**NDUFB10 NADH:ubiquinone oxidoreductase subunit B10 in Canis lupus**

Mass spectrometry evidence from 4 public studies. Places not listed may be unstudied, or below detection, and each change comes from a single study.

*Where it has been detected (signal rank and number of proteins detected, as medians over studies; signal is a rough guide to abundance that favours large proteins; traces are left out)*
  endothelial colony-forming cells  no. 1200 of 7200 (1 study)
  mammary tumor  no. 1300 of 2000 (1 study)

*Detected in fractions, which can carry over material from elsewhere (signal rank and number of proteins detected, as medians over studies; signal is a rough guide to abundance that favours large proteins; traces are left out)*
  cecum, mucus  no. 340 of 2700 (1 study)
  distal colon, mucus  no. 420 of 3600 (1 study)
  proximal colon, mucus  no. 450 of 3200 (1 study)
  duodenum, mucus  no. 530 of 3300 (1 study)
  ileum, mucus  no. 510 of 3100 (1 study)
  jejunum, mucus  no. 600 of 3500 (1 study)

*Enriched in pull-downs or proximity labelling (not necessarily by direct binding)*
  claudin 10b pull-down vs GFP alone [anti-GFP pull-downs from MDCK-C7 cells expressing tagged human claudins or GFP]: 2.4× (n=4)
  claudin 15 pull-down vs GFP alone [anti-GFP pull-downs from MDCK-C7 cells expressing tagged human claudins or GFP]: 3.2× (n=4)
  claudin 18.2 pull-down vs GFP alone [anti-GFP pull-downs from MDCK-C7 cells expressing tagged human claudins or GFP]: 2× (n=4)